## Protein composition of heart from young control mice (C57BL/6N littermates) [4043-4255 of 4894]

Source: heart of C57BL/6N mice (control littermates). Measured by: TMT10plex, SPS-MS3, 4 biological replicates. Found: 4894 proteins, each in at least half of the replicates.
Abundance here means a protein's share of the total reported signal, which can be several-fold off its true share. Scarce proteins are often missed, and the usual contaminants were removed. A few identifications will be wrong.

Gene	Protein	Amount (ppm)
Chchd10	Coiled-coil-helix-coiled-coil-helix domain containing 10	7.1
Rpap1	RNA polymerase II-associated protein 1	7.1
Cog7	Conserved oligomeric Golgi complex subunit 7	7.1
Ano6	Anoctamin-6	7.1
Adar	Double-stranded RNA-specific adenosine deaminase	7.1
Tnip2	TNFAIP3-interacting protein 2	7.1
Pdxp	Chronophin	7.1
Ccdc85b	Coiled-coil domain-containing protein 85B	7.1
Ntan1	Protein N-terminal asparagine amidohydrolase	7
Rbm34	RNA-binding protein 34	7
Golph3	Golgi phosphoprotein 3	7
Eml3	Echinoderm microtubule-associated protein-like 3	7
Cbx4	E3 SUMO-protein ligase CBX4	7
Znf865	Zinc finger protein 865	7
Acox3	Peroxisomal acyl-coenzyme A oxidase 3	7
Vps53	Vacuolar protein sorting-associated protein 53 homolog	7
Frs2	Fibroblast growth factor receptor substrate 2	7
Zbtb11	Zinc finger and BTB domain-containing protein 11	7
Mettl3	N(6)-adenosine-methyltransferase catalytic subunit METTL3	6.9
Fez2	Fasciculation and elongation protein zeta-2	6.9
Ctdspl2	CTD small phosphatase-like protein 2	6.9
Mtrfr	Mitochondrial translation release factor in rescue	6.9
Tfb2m	Dimethyladenosine transferase 2, mitochondrial	6.9
Rnf7	RING-box protein 2	6.9
Setdb1	Histone-lysine N-methyltransferase SETDB1	6.9
Pdss1	All trans-polyprenyl-diphosphate synthase PDSS1	6.9
Afap1	Actin filament-associated protein 1	6.9
Rab44	Ras-related protein Rab-44	6.8
Snapc1	snRNA-activating protein complex subunit 1	6.8
Ptgr1	Prostaglandin reductase 1	6.8
Top2a	DNA topoisomerase 2-alpha	6.8
Frmd8	FERM domain-containing protein 8	6.8
Noc3l	Nucleolar complex protein 3 homolog	6.8
Map4k2	Mitogen-activated protein kinase kinase kinase kinase 2	6.8
Morc3	MORC family CW-type zinc finger protein 3	6.8
Yrdc	Threonylcarbamoyl-AMP synthase	6.7
Kiaa0513	Uncharacterized protein KIAA0513	6.7
Dhps	Deoxyhypusine synthase	6.7
2310061I04Rik	RIKEN cDNA 2310061I04 gene	6.7
Cnot11	CCR4-NOT transcription complex subunit 11	6.7
Hras	GTPase HRas	6.7
Rraga/Rragb	Ras-related GTP-binding protein A	6.7
Lancl2	LanC-like protein 2	6.7
Ubtd1	Ubiquitin domain-containing protein 1	6.7
Arid4b	AT-rich interactive domain-containing protein 4B	6.7
Inpp4a	Inositol polyphosphate-4-phosphatase type I A	6.7
Miga2	Mitoguardin 2	6.6
Pelp1	Proline-, glutamic acid- and leucine-rich protein 1	6.6
Grpel2	GrpE protein homolog 2, mitochondrial	6.6
Abl1	Tyrosine-protein kinase ABL1	6.6
Sirt1	NAD-dependent protein deacetylase sirtuin-1	6.6
Trmt11	tRNA (guanine(10)-N(2))-methyltransferase TRMT11	6.6
Zfyve9	Zinc finger FYVE domain-containing protein	6.6
Borcs7	BLOC-1-related complex subunit 7	6.6
Pdf	Peptide deformylase, mitochondrial	6.6
Retreg3	Reticulophagy regulator 3	6.6
Kin	DNA/RNA-binding protein KIN17	6.6
Gtf2a1	Transcription initiation factor IIA subunit 1	6.6
Dach1	Dachshund homolog 1	6.6
Mief1	Mitochondrial dynamics protein MID51	6.6
Slc12a4	Solute carrier family 12 member 4	6.6
Serf2	Small EDRK-rich factor 2	6.6
Bcl7c	B-cell CLL/lymphoma 7 protein family member C	6.6
Nat9	Alpha/beta-tubulin-N-acetyltransferase 9	6.5
Ufsp2	Ufm1-specific protease 2	6.5
Men1	Menin	6.5
Rapgef1	CRK SH3-binding GNRP	6.5
Phf6	PHD finger protein 6	6.5
Frem2	FRAS1-related extracellular matrix protein 2	6.5
Parp10	Protein mono-ADP-ribosyltransferase PARP10	6.5
Nsrp1	Nuclear speckle splicing regulatory protein 1	6.5
Nsun4	5-cytosine rRNA methyltransferase NSUN4	6.4
Znrf2	E3 ubiquitin-protein ligase ZNRF2	6.4
Znf687	Zinc finger protein 687	6.4
Retn	Resistin	6.4
Polr1d	DNA-directed RNA polymerases I and III subunit RPAC2	6.4
Tmem126b	Complex I assembly factor TMEM126B, mitochondrial	6.4
Babam1	BRISC and BRCA1-A complex member 1	6.4
Tmem223	Transmembrane protein 223	6.4
Spp1	Osteopontin	6.4
Znf219	Zinc finger protein 219	6.4
Cfap20	Cilia- and flagella-associated protein 20	6.4
Phf20l1	PHD finger protein 20-like protein 1	6.4
Prickle1	Prickle-like protein 1	6.4
Smg8	Nonsense-mediated mRNA decay factor SMG8	6.4
Pacs2	Phosphofurin acidic cluster sorting protein 2	6.3
Itm2c	Integral membrane protein 2C	6.3
Tnni3k	Serine/threonine-protein kinase TNNI3K	6.3
Pus1	Pseudouridylate synthase 1 homolog	6.3
Syde2	Synapse defective 1, Rho GTPase, homolog 2 (C. elegans)	6.3
Scn5a	Sodium channel protein type 5 subunit alpha	6.3
Ppp3cc	Serine/threonine-protein phosphatase 2B catalytic subunit gamma isoform	6.3
Mta3	Metastasis-associated protein MTA3	6.3
Smg7	Nonsense-mediated mRNA decay factor SMG7	6.3
Ncoa3	Nuclear receptor coactivator 3	6.2
Gpsm2	G-protein-signaling modulator 2	6.2
Ttc28	Tetratricopeptide repeat protein 28	6.2
Trpt1	tRNA 2'-phosphotransferase 1	6.2
Borcs5	BLOC-1-related complex subunit 5	6.2
Zfand1	AN1-type zinc finger protein 1	6.2
Wdr7	WD repeat-containing protein 7	6.2
Serpinb9	Leukocyte elastase inhibitor	6.2
Cdk5rap1	Mitochondrial tRNA methylthiotransferase CDK5RAP1	6.2
Smc5	Structural maintenance of chromosomes protein 5	6.2
Ark2n	Arkadia (RNF111) N-terminal like PKA signaling regulator 2N	6.2
Pycard	Apoptosis-associated speck-like protein containing a CARD	6.2
Zfp91	E3 ubiquitin-protein ligase ZFP91	6.1
Dnmbp	Dynamin-binding protein	6.1
Kcnj5	G protein-activated inward rectifier potassium channel 4	6.1
Wipi1	WD repeat domain phosphoinositide-interacting protein 1	6.1
Map6	Microtubule-associated protein 6	6.1
Msh3	DNA mismatch repair protein Msh3	6.1
Cuedc1	CUE domain-containing protein 1	6.1
Pitpnm1	Membrane-associated phosphatidylinositol transfer protein 1	6.1
Znf652	Zinc finger protein 652	6.1
Itfg1	T-cell immunomodulatory protein	6.1
Irf2	Interferon regulatory factor 2	6.1
Traf2	TNF receptor-associated factor 2	6
Mpped2	Metallophosphoesterase MPPED2	6
Znf768	Zinc finger protein 768	6
Khnyn	Protein KHNYN	6
Pigt	GPI-anchor transamidase component PIGT	6
Nrip2	Nuclear receptor-interacting protein 2	6
Popdc2	Popeye domain-containing protein 2	6
Grwd1	Glutamate-rich WD repeat-containing protein 1	6
Nbdy	Negative regulator of P-body association	6
Fuca2	Plasma alpha-L-fucosidase	6
Fem1aa/Fem1al	Protein fem-1 homolog A-A	6
Fat4	Protocadherin Fat 4	5.9
Zfyve16	Zinc finger FYVE domain-containing protein 16	5.9
Sik2	Serine/threonine-protein kinase SIK2	5.9
Ssh3	Protein phosphatase Slingshot homolog 3	5.9
Scarf2	Scavenger receptor class F member 2	5.9
Mtss2	Protein MTSS 2	5.9
Ptprb	Receptor-type tyrosine-protein phosphatase beta	5.9
Kansl3	KAT8 regulatory NSL complex subunit 3	5.9
Znf280c	Zinc finger protein 280C	5.9
Fbxo42	F-box only protein 42	5.9
Tcf21/Msc	Transcription factor 21	5.9
RO60	RNA-binding protein Ro60	5.9
P10404	MLV-related proviral Env polyprotein	5.9
Gpn1	GPN-loop GTPase 1	5.9
Ccdc28a	Coiled-coil domain containing 28A	5.9
N4bp1	NEDD4-binding protein 1	5.9
Pip4k2c	Phosphatidylinositol 5-phosphate 4-kinase type-2 gamma	5.9
Exosc7	Exosome complex exonuclease RRP42	5.8
Mpg	DNA-3-methyladenine glycosylase	5.8
Anapc5	Anaphase-promoting complex subunit 5	5.8
Talpid3	Protein TALPID3	5.8
Slc38a2	Sodium-coupled neutral amino acid symporter 2	5.8
Cfap97	Cilia- and flagella-associated protein 97	5.8
Adgrl2	Adhesion G protein-coupled receptor L2	5.8
Osbpl2	Oxysterol-binding protein-related protein 2	5.8
Adgre5	Adhesion G protein-coupled receptor E5	5.8
Smarcd3	SWI/SNF-related matrix-associated actin-dependent regulator of chromatin subfamily D member 3	5.8
Prps2	Ribose-phosphate pyrophosphokinase 2	5.8
Lrsam1	E3 ubiquitin-protein ligase LRSAM1	5.8
Znf629	Zinc finger protein 629	5.7
Txnip	Thioredoxin-interacting protein	5.7
Chlsn	Cholesin	5.7
Gbp5	Guanylate-binding protein 5	5.7
Rabgef1	Rab5 GDP/GTP exchange factor	5.7
Mmtag2	Multiple myeloma tumor-associated protein 2 homolog	5.7
Nrde2	Nuclear exosome regulator NRDE2	5.7
Kifc3	Kinesin-like protein KIFC3	5.7
Dusp28	Dual specificity phosphatase 28	5.7
Prr14	Proline-rich protein 14	5.6
Camsap2	Calmodulin-regulated spectrin-associated protein 2	5.6
Zkscan3	Zinc finger protein with KRAB and SCAN domains 3	5.6
Yeats4	YEATS domain-containing protein 4	5.6
Dnajc17	DnaJ homolog subfamily C member 17	5.6
Crtc1	CREB-regulated transcription coactivator 1	5.6
Septin1	Septin-1	5.6
Heatr3	HEAT repeat-containing protein 3	5.6
Cks1b	Cyclin-dependent kinases regulatory subunit 1	5.5
Ino80	Chromatin-remodeling ATPase INO80	5.5
Efemp1	EGF-containing fibulin-like extracellular matrix protein 1	5.5
Myl12a	Myosin, light chain 12A, regulatory, non-sarcomeric	5.5
Vav3	Guanine nucleotide exchange factor VAV3	5.5
Cetn3	Centrin-3	5.5
Zcrb1	Zinc finger CCHC-type and RNA-binding motif-containing protein 1	5.5
Ago1	Protein argonaute-1	5.5
Ephb4	Ephrin type-B receptor 4	5.5
Rgs3	Regulator of G-protein signaling 3	5.4
Urgcp	Up-regulator of cell proliferation	5.4
rp9	Retinitis pigmentosa 9 protein homolog	5.4
Hcfc2	Host cell factor 2	5.4
Dennd5a	DENN domain-containing protein 5A	5.4
Pltp	Phospholipid transfer protein	5.4
Lig1	DNA ligase 1	5.4
Nol8	Nucleolar protein 8	5.4
Fam118b	Protein FAM118B	5.4
Gpc6	Glypican-6	5.4
Syne3	Nesprin-3	5.4
Acsl3	Fatty acid CoA ligase Acsl3	5.4
Galnt2	Polypeptide N-acetylgalactosaminyltransferase 2	5.4
Csnk1g2/Csnk1g3/Csnk1g1	Casein kinase I isoform gamma-2	5.4
Trim8	E3 ubiquitin-protein ligase TRIM8	5.4
Ptprs	Receptor-type tyrosine-protein phosphatase S	5.3
Znf593	Zinc finger protein 593	5.3
Esrra	Steroid hormone receptor ERR1	5.3
Serpina3m	Serine protease inhibitor A3M	5.3
Nek3	Serine/threonine-protein kinase Nek3	5.3
Ift81	Intraflagellar transport protein 81 homolog	5.3
Rxrb	Retinoic acid receptor RXR-beta	5.3
Irf2bpl	Probable E3 ubiquitin-protein ligase IRF2BPL	5.3
Med21	Mediator of RNA polymerase II transcription subunit 21	5.3
Snx29	Sorting nexin-29	5.3
Hira	Protein HIRA	5.3
Brd1	Bromodomain-containing protein 1	5.3
Smad5	Mothers against decapentaplegic homolog 5	5.3
Tubb4a	Tubulin beta-4A chain	5.3
Clec11a	C-type lectin domain family 11 member A	5.2